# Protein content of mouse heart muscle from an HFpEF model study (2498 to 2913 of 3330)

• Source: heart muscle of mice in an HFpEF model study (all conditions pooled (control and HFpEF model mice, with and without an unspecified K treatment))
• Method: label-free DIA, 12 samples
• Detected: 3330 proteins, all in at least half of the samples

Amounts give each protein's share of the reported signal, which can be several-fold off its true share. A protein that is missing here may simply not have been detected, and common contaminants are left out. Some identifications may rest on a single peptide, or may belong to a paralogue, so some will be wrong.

Symbol	Protein name	Amount (ppm)	Detected in
Txndc15	Thioredoxin domain-containing protein 15	6.2	10/12
Prodh	Proline dehydrogenase 1, mitochondrial	6.2	11/12
Prps1	Ribose-phosphate pyrophosphokinase 1	6.2	12/12
Icam1	Intercellular adhesion molecule 1	6.2	12/12
Stau1	Double-stranded RNA-binding protein Staufen homolog 1	6.1	12/12
Kpna4	Importin subunit alpha-3	6.1	9/12
Cdc34	Ubiquitin-conjugating enzyme E2 R1	6.1	12/12
Mrpl22	Large ribosomal subunit protein uL22m	6.1	11/12
Cmas	N-acylneuraminate cytidylyltransferase	6.1	12/12
F10	Coagulation factor X	6.1	11/12
Chmp3	Charged multivesicular body protein 3	6.1	12/12
Pank4	4'-phosphopantetheine phosphatase	6.1	10/12
Sil1	Nucleotide exchange factor SIL1	6.1	8/12
Plcg1	1-phosphatidylinositol 4,5-bisphosphate phosphodiesterase gamma-1	6.1	9/12
Ankrd40	Ankyrin repeat domain-containing protein 40	6.1	11/12
Prkg1	cGMP-dependent protein kinase 1	6.1	12/12
Tmx3	Protein disulfide-isomerase TMX3	6.1	9/12
Ist1	IST1 homolog	6.1	6/12
Antkmt	Adenine nucleotide translocase lysine N-methyltransferase	6.1	10/12
Rpl32	Large ribosomal subunit protein eL32	6	8/12
Nufip2	FMR1-interacting protein NUFIP2	6	12/12
Semg1	Semenogelin 1	6	7/12
Iglc1	Immunoglobulin lambda constant 1	6	8/12
Agfg1	Arf-GAP domain and FG repeat-containing protein 1	6	12/12
Pgm3	Phosphoacetylglucosamine mutase	6	11/12
Zdhhc5	Palmitoyltransferase ZDHHC5	6	12/12
Emc10	ER membrane protein complex subunit 10	6	12/12
Srsf10	Serine/arginine-rich splicing factor 10	6	8/12
Alpk3	Alpha-protein kinase 3	6	12/12
Mcl1	Induced myeloid leukemia cell differentiation protein Mcl-1 homolog	6	12/12
Ceacam1	Cell adhesion molecule CEACAM1	5.9	12/12
Svip	Small VCP/p97-interacting protein	5.9	11/12
Cpped1	Serine/threonine-protein phosphatase CPPED1	5.9	10/12
Fn1	Fibronectin	5.9	12/12
Esyt1	Extended synaptotagmin-1	5.9	10/12
Cfhr4	Complement factor H-related 4	5.9	10/12
Adi1	Acireductone dioxygenase	5.9	11/12
Prune2	Protein prune homolog 2	5.9	12/12
Gata4	Transcription factor GATA-4	5.9	12/12
Tmco1	Calcium load-activated calcium channel	5.9	11/12
Pnpla8	Calcium-independent phospholipase A2-gamma	5.9	12/12
Tars3	Threonine--tRNA ligase 2, cytoplasmic	5.9	12/12
Son	Protein SON	5.8	11/12
Naa30	N-alpha-acetyltransferase 30	5.8	12/12
Dpm3	Dolichol-phosphate mannosyltransferase subunit 3	5.8	8/12
Rhog	Rho-related GTP-binding protein RhoG	5.8	12/12
Ngly1	Peptide-N(4)-(N-acetyl-beta-glucosaminyl)asparagine amidase	5.8	12/12
Gfus	GDP-L-fucose synthase	5.8	9/12
Ptcd3	Small ribosomal subunit protein mS39	5.8	9/12
Mrpl1	Large ribosomal subunit protein uL1m	5.8	12/12
Itpkb	Kinase	5.8	12/12
Cpne1	Copine-1	5.8	12/12
Galk1	Galactokinase	5.8	12/12
Ociad2	OCIA domain-containing protein 2	5.8	10/12
Cdc37l1	Hsp90 co-chaperone Cdc37-like 1	5.8	12/12
Hspa12a	Heat shock 70 kDa protein 12A	5.7	10/12
CEFIP	Cardiac-enriched FHL2-interacting protein	5.7	12/12
Pds5b	Sister chromatid cohesion protein PDS5 homolog B	5.7	12/12
Dnajc8	DnaJ homolog subfamily C member 8	5.7	11/12
Mtus2	Microtubule-associated tumor suppressor candidate 2 homolog	5.7	12/12
Pfdn4	Prefoldin subunit 4	5.7	12/12
Tmed7	Transmembrane p24 trafficking protein 7	5.7	12/12
Luc7l3	Luc7-like protein 3	5.7	11/12
Fxr2	RNA-binding protein FXR2	5.7	12/12
Septin9	Septin-9	5.7	12/12
Skt	Sickle tail protein	5.7	12/12
Rap1gds1	Rap1 GTPase-GDP dissociation stimulator 1	5.7	12/12
Larp1	La-related protein 1	5.7	12/12
Hax1	HCLS1-associated protein X-1	5.6	12/12
Hpdl	4-hydroxyphenylpyruvate dioxygenase-like protein	5.6	12/12
Ppp2r5d	Serine/threonine-protein phosphatase 2A 56 kDa regulatory subunit	5.6	7/12
Exog	Nuclease EXOG, mitochondrial	5.6	11/12
Bri3bp	BRI3-binding protein	5.6	11/12
Retreg3	Reticulophagy regulator 3	5.6	11/12
Znf428	Zinc finger protein 428	5.6	12/12
Hmgn2	Non-histone chromosomal protein HMG-17	5.6	12/12
Rpl3	Large ribosomal subunit protein uL3	5.6	8/12
Carnmt1	Carnosine N-methyltransferase	5.6	12/12
Cstf2	Cleavage stimulation factor subunit 2	5.6	9/12
Vps37c	Vacuolar protein sorting-associated protein 37C	5.6	12/12
Cyth1	Cytohesin-1	5.5	7/12
U2af1	Splicing factor U2AF 35 kDa subunit	5.5	11/12
Gdpd1	Lysophospholipase D GDPD1	5.5	12/12
Zfand1	AN1-type zinc finger protein 1	5.5	12/12
Rbm12	RNA-binding protein 12	5.4	12/12
Gga1	ADP-ribosylation factor-binding protein GGA1	5.4	11/12
Il6st	Interleukin-6 receptor subunit beta	5.4	11/12
Lemd2	LEM domain-containing protein 2	5.4	7/12
Dhrs7c	Dehydrogenase/reductase SDR family member 7C	5.4	9/12
Arcn1	Coatomer subunit delta	5.4	12/12
Pcyt2	Ethanolamine-phosphate cytidylyltransferase	5.4	12/12
Sntb2	Beta-2-syntrophin	5.4	12/12
Cd2ap	CD2-associated protein	5.4	12/12
D17h6s53e	Uncharacterized protein C6orf47 homolog	5.3	11/12
Hbs1l	HBS1-like protein	5.3	12/12
Myh14	Myosin-14	5.3	12/12
Mrps18a	Large ribosomal subunit protein mL66	5.3	8/12
Ppp6r1	Serine/threonine-protein phosphatase 6 regulatory subunit 1	5.3	12/12
Ifitm3	Interferon-induced transmembrane protein 3	5.3	12/12
Eps15	Epidermal growth factor receptor substrate 15	5.3	12/12
Eif3e	Eukaryotic translation initiation factor 3 subunit E	5.3	12/12
Rabl6	Rab-like protein 6	5.3	12/12
Lxn	Latexin	5.3	12/12
Sema4b	Semaphorin-4B	5.3	10/12
Stx16	Syntaxin-16	5.3	12/12
Cbl	E3 ubiquitin-protein ligase CBL	5.3	12/12
Wdr77	Methylosome protein WDR77	5.3	9/12
Iah1	Isoamyl acetate-hydrolyzing esterase 1 homolog	5.3	9/12
Myh8/Myh4	Myosin-8	5.3	12/12
Lcmt1	Leucine carboxyl methyltransferase 1	5.3	12/12
Atp1b2	Sodium/potassium-transporting ATPase subunit beta-2	5.3	11/12
Ptgfrn	Prostaglandin F2 receptor negative regulator	5.2	11/12
Myo1c	Unconventional myosin-Ic	5.2	9/12
Spart	Spartin	5.2	12/12
Trmt10c	tRNA methyltransferase 10 homolog C	5.2	12/12
Ccar1	Cell division cycle and apoptosis regulator protein 1	5.2	12/12
Uqcc5	Ubiquinol-cytochrome c reductase complex assembly factor 5	5.2	12/12
Usp47	Ubiquitin carboxyl-terminal hydrolase 47	5.2	12/12
Znrd2	Protein ZNRD2	5.2	10/12
Tnpo1	Transportin-1	5.2	12/12
Vps25	Vacuolar protein-sorting-associated protein 25	5.2	11/12
Tmem106b	Transmembrane protein 106B	5.1	12/12
Adgrf5	Adhesion G protein-coupled receptor F5	5.1	10/12
Mrpl34	Large ribosomal subunit protein bL34m	5.1	11/12
Sra1	Steroid receptor RNA activator 1	5.1	12/12
Hmgn5	High mobility group nucleosome-binding domain-containing protein 5	5.1	12/12
Erap1	Endoplasmic reticulum aminopeptidase 1	5.1	12/12
Nrbp1	Nuclear receptor-binding protein	5.1	12/12
Stx5	Syntaxin-5	5	11/12
Gcat	2-amino-3-ketobutyrate coenzyme A ligase, mitochondrial	5	10/12
Rab3gap1	Rab3 GTPase-activating protein catalytic subunit	5	12/12
Abhd5	1-acylglycerol-3-phosphate O-acyltransferase ABHD5	5	12/12
Tarbp2	RISC-loading complex subunit TARBP2	5	12/12
Hip1	Huntingtin-interacting protein 1	5	12/12
Arvcf	Splicing regulator ARVCF	5	12/12
Pkn1	Serine/threonine-protein kinase N1	5	12/12
Asb2	Ankyrin repeat and SOCS box protein 2	5	11/12
Fam120c	Constitutive coactivator of PPAR-gamma-like protein 2	5	10/12
Adipoq	Adiponectin	5	8/12
Ppp6r2	Serine/threonine-protein phosphatase 6 regulatory subunit 2	5	12/12
Tmem230	Transmembrane protein 230	5	9/12
Nes	Nestin	5	11/12
Aldh1b1	Aldehyde dehydrogenase X, mitochondrial	5	12/12
Rpl18a	Large ribosomal subunit protein eL20	5	11/12
Acbd5	Acyl-CoA-binding domain-containing protein 5	5	12/12
Wdr37	WD repeat-containing protein 37	5	12/12
C7	Complement component C7	5	12/12
Aldh1l2	Mitochondrial 10-formyltetrahydrofolate dehydrogenase	5	10/12
Cars1	Cysteine--tRNA ligase, cytoplasmic	4.9	11/12
Abce1	ATP-binding cassette sub-family E member 1	4.9	8/12
Scly	Selenocysteine lyase	4.9	12/12
Epn2	Epsin-2	4.9	12/12
Uba3	NEDD8-activating enzyme E1 catalytic subunit	4.9	11/12
Sec62	Translocation protein SEC62	4.9	10/12
Klc2	Kinesin light chain 2	4.9	12/12
Srpra	Signal recognition particle receptor subunit alpha	4.9	12/12
Mtrex	Exosome RNA helicase MTR4	4.9	10/12
Brk1	Protein BRICK1	4.9	12/12
Gatd1	Glutamine amidotransferase-like class 1 domain-containing protein 1	4.9	12/12
Syne1	Nesprin-1	4.8	12/12
Glrx2	Glutaredoxin-2, mitochondrial	4.8	11/12
Arhgap17	Rho GTPase-activating protein 17	4.8	11/12
Optn	Optineurin	4.8	12/12
Kiaa1671	Uncharacterized protein KIAA1671	4.8	12/12
Scarb1	Scavenger receptor class B member 1	4.8	11/12
Exoc4	Exocyst complex component 4	4.8	10/12
Nek9	Serine/threonine-protein kinase Nek9	4.8	12/12
Igkv12-41	Immunoglobulin kappa chain variable 12-41	4.8	11/12
Commd9	COMM domain-containing protein 9	4.8	12/12
Ube2z	Ubiquitin-conjugating enzyme E2 Z	4.8	12/12
Tsr2	Pre-rRNA-processing protein TSR2 homolog	4.7	10/12
Ppp6c	Serine/threonine-protein phosphatase 6 catalytic subunit	4.7	12/12
Ighv6-3	Immunoglobulin heavy variable 6-3	4.7	8/12
Gngt2	Guanine nucleotide-binding protein G(I)/G(S)/G(O) subunit gamma-T2	4.7	10/12
Ppil1	Peptidyl-prolyl cis-trans isomerase-like 1	4.7	11/12
Pdpk1	3-phosphoinositide-dependent protein kinase 1	4.7	11/12
Mecp2	Methyl-CpG-binding protein 2	4.7	12/12
Nrdc	Nardilysin	4.7	12/12
Tmod4	Tropomodulin-4	4.7	8/12
Lactb	Serine beta-lactamase-like protein LACTB, mitochondrial	4.6	12/12
Commd6	COMM domain-containing protein 6	4.6	10/12
Alpl	Alkaline phosphatase, tissue-nonspecific isozyme	4.6	12/12
Gipc1	PDZ domain-containing protein GIPC1	4.6	9/12
Ccdc47	PAT complex subunit CCDC47	4.6	10/12
Slc20a2	Sodium-dependent phosphate transporter 2	4.6	12/12
Bpnt2	Golgi-resident adenosine 3',5'-bisphosphate 3'-phosphatase	4.6	11/12
Pcsk1n	ProSAAS	4.6	12/12
Nucks1	Nuclear ubiquitous casein and cyclin-dependent kinase substrate 1	4.6	8/12
Commd1	COMM domain-containing protein 1	4.6	12/12
Chrm2	Muscarinic acetylcholine receptor M2	4.6	11/12
Ogfr	Opioid growth factor receptor	4.6	12/12
Jmy	Junction-mediating and -regulatory protein	4.6	7/12
Gng5	Guanine nucleotide-binding protein G(I)/G(S)/G(O) subunit gamma-5	4.6	8/12
Apom	Apolipoprotein M	4.6	10/12
Szrd1	SUZ RNA-binding domain-containing	4.6	12/12
Igkv4-58	Immunoglobulin kappa chain variable 4-91	4.6	9/12
Lgals9	Galectin-9	4.6	12/12
Wdr13	WD repeat-containing protein 13	4.6	10/12
Tcea1	Transcription elongation factor A protein 1	4.6	12/12
Prrc2a	Protein PRRC2A	4.6	12/12
Wipf3	WAS/WASL-interacting protein family member 3	4.6	12/12
Dmac2l	ATP synthase subunit s, mitochondrial	4.5	12/12
Eif3d	Eukaryotic translation initiation factor 3 subunit D	4.5	11/12
Lsp1	Lymphocyte-specific protein 1	4.5	12/12
Rbbp7	Histone-binding protein RBBP7	4.5	12/12
Tcerg1	Transcription elongation regulator 1	4.5	12/12
Golga3	Golgin subfamily A member 3	4.5	12/12
Usp39	Ubiquitin carboxyl-terminal hydrolase 39	4.5	11/12
Vps36	Vacuolar protein-sorting-associated protein 36	4.5	10/12
Creld2	Protein disulfide isomerase Creld2	4.5	11/12
Stat1	Signal transducer and activator of transcription 1	4.5	11/12
Dnajc5	DnaJ homolog subfamily C member 5	4.5	12/12
BC029722	cDNA sequence BC029722	4.5	6/12
Csnk1e	Casein kinase I isoform epsilon	4.5	12/12
Mrpl57	Large ribosomal subunit protein mL63	4.5	8/12
Col6a2	Collagen alpha-2(VI) chain	4.5	12/12
Dhx9	ATP-dependent RNA helicase A	4.5	9/12
Hemk2	Methyltransferase HEMK2	4.5	12/12
Selenoo	Protein adenylyltransferase SelO, mitochondrial	4.5	12/12
Acly	ATP-citrate synthase	4.5	11/12
Cnpy4	Protein canopy homolog 4	4.4	9/12
Ubr4	E3 ubiquitin-protein ligase UBR4	4.4	12/12
Srsf5	Serine/arginine-rich splicing factor 5	4.4	12/12
Cse1l	Exportin-2	4.4	10/12
Washc2	WASH complex subunit 2	4.4	12/12
Igkv8-24	Immunoglobulin kappa chain variable 8-24	4.4	10/12
Tmem177	Transmembrane protein 177	4.4	8/12
Abcf2	ATP-binding cassette sub-family F member 2	4.4	11/12
Dnajc3	DnaJ homolog subfamily C member 3	4.4	12/12
Tcea3	Transcription elongation factor A protein 3	4.4	11/12
Nt5c3b	7-methylguanosine phosphate-specific 5'-nucleotidase	4.4	10/12
Cdc5l	Cell division cycle 5-like protein	4.4	12/12
Cstf2t	Cleavage stimulation factor subunit 2 tau variant	4.3	10/12
Ppp4c	Serine/threonine-protein phosphatase 4 catalytic subunit	4.3	8/12
Cutc	Copper homeostasis protein cutC homolog	4.3	12/12
Nectin2	Nectin-2	4.3	10/12
Gmppa	Mannose-1-phosphate guanylyltransferase regulatory subunit alpha	4.3	10/12
Zfand6	AN1-type zinc finger protein 6	4.3	12/12
Tcof1	Treacle protein	4.3	12/12
Nr3c1	Glucocorticoid receptor	4.3	12/12
Ranbp2	E3 SUMO-protein ligase RanBP2	4.3	12/12
Mrpl3	Large ribosomal subunit protein uL3m	4.3	10/12
Rpl29	Large ribosomal subunit protein eL29	4.3	12/12
Swap70	Switch-associated protein 70	4.3	10/12
Ero1a	ERO1-like protein alpha	4.3	11/12
Hnrnph3	Heterogeneous nuclear ribonucleoprotein H3	4.3	12/12
Ttr	Transthyretin	4.3	11/12
Wdfy1	WD repeat and FYVE domain-containing protein 1	4.3	11/12
Rrm2b	Ribonucleoside-diphosphate reductase subunit M2 B	4.3	11/12
Prkab1	5'-AMP-activated protein kinase subunit beta-1	4.3	8/12
Dst	Dystonin	4.2	12/12
Acat2	Acetyl-CoA acetyltransferase, cytosolic	4.2	12/12
Ephx1	Epoxide hydrolase 1	4.2	8/12
Nt5c1a	Cytosolic 5'-nucleotidase 1A	4.2	9/12
Dmac2	Distal membrane-arm assembly complex protein 2	4.2	11/12
Wdsub1	WD repeat, SAM and U-box domain-containing protein 1	4.2	12/12
Eipr1	EARP and GARP complex-interacting protein 1	4.2	12/12
Igkv12-44	Immunoglobulin kappa variable 12-44	4.2	7/12
Bsdc1	BSD domain-containing protein 1	4.2	12/12
Fv1	Friend virus susceptibility protein 1	4.2	8/12
Zc3hav1	Zinc finger CCCH-type antiviral protein 1	4.2	12/12
Glmp	Glycosylated lysosomal membrane protein	4.1	9/12
Hcls1	Hematopoietic lineage cell-specific protein	4.1	10/12
Tbcel	Tubulin-specific chaperone cofactor E-like protein	4.1	9/12
Synj1	Synaptojanin-1	4.1	8/12
Ppp2r5c	Serine/threonine-protein phosphatase 2A 56 kDa regulatory subunit gamma isoform	4.1	11/12
Tor1aip2	Torsin-1A-interacting protein 2	4.1	12/12
Cpsf6	Cleavage and polyadenylation specificity factor subunit 6	4.1	12/12
Lamtor3	Ragulator complex protein LAMTOR3	4.1	10/12
Pithd1	PITH domain-containing protein 1	4.1	12/12
Gsta2/Gsta1	Glutathione S-transferase A2	4.1	10/12
Fbln2	Fibulin-2	4.1	12/12
Gabarapl2	Gamma-aminobutyric acid receptor-associated protein-like 2	4.1	12/12
C5	Complement C5	4.1	12/12
Srgap2	SLIT-ROBO Rho GTPase-activating protein 2	4.1	12/12
Stxbp3	Syntaxin-binding protein 3	4.1	9/12
Atg9a	Autophagy-related protein 9A	4.1	10/12
Rabep2	Rab GTPase-binding effector protein 2	4.1	12/12
Sdhd	Succinate dehydrogenase [ubiquinone] cytochrome b small subunit, mitochondrial	4	11/12
Scrib	Protein scribble homolog	4	10/12
Rnmt	mRNA cap guanine-N(7) methyltransferase	4	12/12
Ctsl	Procathepsin L	4	12/12
Pgm2	Phosphopentomutase	4	7/12
Rab8a	Ras-related protein Rab-8A	4	9/12
Ldah	Lipid droplet-associated hydrolase	4	9/12
Uba2	SUMO-activating enzyme subunit 2	4	12/12
Bag5	BAG family molecular chaperone regulator 5	4	9/12
Ybx3	Y-box-binding protein 3	4	12/12
Rcc1	Regulator of chromosome condensation	4	12/12
Miga2	Mitoguardin 2	4	10/12
Hspa2	Heat shock-related 70 kDa protein 2	4	8/12
Ddx3x	ATP-dependent RNA helicase DDX3X	3.9	10/12
Tbrg4	FAST kinase domain-containing protein 4	3.9	10/12
Nudt19	Acyl-coenzyme A diphosphatase NUDT19	3.9	12/12
Ppm1f	Protein phosphatase 1F	3.9	12/12
S100a4	Protein S100-A4	3.9	12/12
Rbck1	RanBP-type and C3HC4-type zinc finger-containing protein 1	3.9	10/12
Adcy5	Adenylate cyclase type 5	3.9	12/12
Mbl2	Mannose-binding protein C	3.9	12/12
Eif4a1	Eukaryotic initiation factor 4A-I	3.8	10/12
Tmem41b	Transmembrane protein 41B	3.8	11/12
Mcur1	Mitochondrial calcium uniporter regulator 1	3.8	11/12
Igkv9-120	Immunoglobulin kappa chain variable 9-120	3.8	9/12
Ccdc93	Coiled-coil domain-containing protein 93	3.8	11/12
Akap8	A-kinase anchor protein 8	3.8	11/12
Irf2bp1	Interferon regulatory factor 2-binding protein 1	3.8	8/12
Srrt	Serrate RNA effector molecule homolog	3.8	12/12
Mt2	Metallothionein-2	3.8	12/12
Lima1	LIM domain and actin-binding protein 1	3.8	12/12
Cc2d1a	Coiled-coil and C2 domain-containing protein 1A	3.8	10/12
Ralb	Ras-related protein Ral-B	3.8	11/12
Ogt	UDP-N-acetylglucosamine--peptide N-acetylglucosaminyltransferase 110 kDa subunit	3.8	12/12
Abhd16a	Phosphatidylserine lipase ABHD16A	3.7	7/12
Colgalt1	Procollagen galactosyltransferase 1	3.7	11/12
Akap6	A kinase (PRKA) anchor protein 6	3.7	9/12
Mrpl21	Large ribosomal subunit protein bL21m	3.7	8/12
Hsd11b1	11-beta-hydroxysteroid dehydrogenase 1	3.7	12/12
Bod1	Biorientation of chromosomes in cell division protein 1	3.7	12/12
Rabac1	Prenylated Rab acceptor protein 1	3.7	10/12
Myof	Myoferlin	3.7	11/12
Syne2	Nesprin-2	3.7	11/12
Galk2	N-acetylgalactosamine kinase	3.7	7/12
Golgb1	Golgi autoantigen, golgin subfamily b, macrogolgin 1	3.7	12/12
Txlna	Alpha-taxilin	3.7	12/12
Nasp	Nuclear autoantigenic sperm protein	3.7	12/12
Stmn1	Stathmin	3.7	10/12
Pitpnb	Phosphatidylinositol transfer protein beta isoform	3.7	11/12
Ssb	Lupus La protein homolog	3.7	9/12
Snx9	Sorting nexin-9	3.6	12/12
Dpyd	Dihydropyrimidine dehydrogenase [NADP(+)]	3.6	12/12
Prkab2	5'-AMP-activated protein kinase subunit beta-2	3.6	9/12
Sf3b5	Splicing factor 3B subunit 5	3.6	10/12
Psmb8	Proteasome subunit beta type-8	3.6	8/12
Trmt5	tRNA (guanine(37)-N(1))-methyltransferase	3.6	7/12
Rnf2	E3 ubiquitin-protein ligase RING2	3.6	8/12
Ube2g2	Ubiquitin-conjugating enzyme E2 G2	3.5	12/12
Pnkp	Bifunctional polynucleotide phosphatase/kinase	3.5	8/12
Rnf14	E3 ubiquitin-protein ligase RNF14	3.5	12/12
Serpina3n	Serine protease inhibitor A3N	3.5	11/12
Impact	Protein IMPACT	3.5	12/12
Jpt2	Jupiter microtubule associated homolog 2	3.5	11/12
Xpo7	Exportin-7	3.5	11/12
Mapk14	Mitogen-activated protein kinase 14	3.5	9/12
Ddrgk1	DDRGK domain-containing protein 1	3.5	12/12
Fnta	Protein farnesyltransferase/geranylgeranyltransferase type-1 subunit alpha	3.5	9/12
Cd5l	CD5 antigen-like	3.5	12/12
Ap2b1	AP-2 complex subunit beta	3.5	8/12
Aldh16a1	Aldehyde dehydrogenase family 16 member A1	3.5	12/12
Rab18	Ras-related protein Rab-18	3.5	8/12
Arf5	ADP-ribosylation factor 5	3.5	12/12
Lama5	Laminin subunit alpha-5	3.5	12/12
Strn4	Striatin-4	3.5	12/12
Ighv1-31	Immunoglobulin heavy variable 1-31	3.5	12/12
Il16	Pro-interleukin-16	3.5	12/12
Srp72	Signal recognition particle subunit SRP72	3.4	10/12
Cfp	Properdin	3.4	12/12
Ces1b	Carboxylic ester hydrolase	3.4	12/12
Mrpl37	Large ribosomal subunit protein mL37	3.4	9/12
Smyd5	Protein-lysine N-trimethyltransferase SMYD5	3.4	12/12
Eif4g3	Eukaryotic translation initiation factor 4 gamma 3	3.4	12/12
Sphk2	Sphingosine kinase 2	3.4	9/12
Adprs	ADP-ribosylhydrolase ARH3	3.4	12/12
Rnf181	E3 ubiquitin-protein ligase RNF181	3.3	8/12
Ptpn12	Tyrosine-protein phosphatase non-receptor type 12	3.3	11/12
Pfkp	ATP-dependent 6-phosphofructokinase, platelet type	3.3	11/12
Dlgap4	Disks large-associated protein 4	3.3	10/12
Mrpl42	Large ribosomal subunit protein mL42	3.3	7/12
Mybbp1a	Myb-binding protein 1A	3.3	12/12
Micu1	Calcium uptake protein 1, mitochondrial	3.3	9/12
Hmgcs2	Hydroxymethylglutaryl-CoA synthase, mitochondrial	3.3	7/12
Mettl7a1	Methyltransferase like 7A2	3.3	8/12
Tmub1	Transmembrane and ubiquitin-like domain-containing protein 1	3.3	12/12
Epb41l3	Band 4.1-like protein 3	3.3	12/12
Nucb2	Nucleobindin-2	3.3	12/12
Hmga1	High mobility group protein HMG-I/HMG-Y	3.3	10/12
Erg	Transcriptional regulator ERG	3.3	12/12
Mcfd2	Multiple coagulation factor deficiency protein 2 homolog	3.3	7/12
Exoc3	Exocyst complex component 3	3.3	9/12
Rtn3	Reticulon-3	3.3	9/12
Use1	Vesicle transport protein USE1	3.3	11/12
Gripap1	GRIP1-associated protein 1	3.2	12/12
Mindy2	Ubiquitin carboxyl-terminal hydrolase MINDY-2	3.2	12/12
Ubtf	Nucleolar transcription factor 1	3.2	7/12
2310061I04Rik	RIKEN cDNA 2310061I04 gene	3.2	11/12
Rpl34	Large ribosomal subunit protein eL34	3.2	7/12
Ssr4	Translocon-associated protein subunit delta	3.2	8/12
Cuedc1	CUE domain-containing protein 1	3.2	12/12
Mrps2	Small ribosomal subunit protein uS2m	3.2	11/12
Cdkn1b	Cyclin-dependent kinase inhibitor 1B	3.2	12/12
Fhit	Bis(5'-adenosyl)-triphosphatase	3.2	7/12
Sts	Steryl-sulfatase	3.2	9/12
Dnajb6	DnaJ homolog subfamily B member 6	3.2	12/12
Nudt14	Uridine diphosphate glucose pyrophosphatase NUDT14	3.1	9/12
Numb	Protein numb homolog	3.1	8/12
Pi4k2a	Phosphatidylinositol 4-kinase type 2-alpha	3.1	10/12
Nt5c2	Cytosolic purine 5'-nucleotidase	3.1	10/12
Golga5	Golgin subfamily A member 5	3.1	12/12
Rpn2	Dolichyl-diphosphooligosaccharide--protein glycosyltransferase subunit 2	3.1	9/12
Mrc2	C-type mannose receptor 2	3.1	11/12
Ncln	BOS complex subunit NCLN	3.1	12/12
Dnajc7	DnaJ homolog subfamily C member 7	3.1	8/12
Pik3r1	Phosphatidylinositol 3-kinase regulatory subunit alpha	3.1	10/12
Aimp2	Aminoacyl tRNA synthase complex-interacting multifunctional protein 2	3.1	7/12
Cul3	Cullin-3	3.1	10/12
Vac14	Protein VAC14 homolog	3.1	10/12
Arpc2	Actin-related protein 2/3 complex subunit 2	3.1	11/12
Arhgap31	Rho GTPase-activating protein 31	3.1	12/12
Gatad2b	Transcriptional repressor p66-beta	3	12/12
Rhob	Rho-related GTP-binding protein RhoB	3	9/12
Col1a1	Collagen alpha-1(I) chain	3	11/12
Enoph1	Enolase-phosphatase E1	3	9/12
Bclaf1	Bcl-2-associated transcription factor 1	3	12/12
Copb1	Coatomer subunit beta	3	12/12
Lyrm2	LYR motif-containing protein 2	3	11/12
Tbc1d22a	TBC1 domain family member 22A	3	10/12
Cul2	Cullin-2	3	12/12